# TG 20:3_20:3_20:4

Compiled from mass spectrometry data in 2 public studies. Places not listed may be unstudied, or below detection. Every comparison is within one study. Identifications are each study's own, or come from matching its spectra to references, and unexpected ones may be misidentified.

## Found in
- whole body (Haemonchus contortus) | 1 study
- MIA PaCa-2 cells (Homo sapiens) | 1 study
- PANC-1 cells (Homo sapiens) | 1 study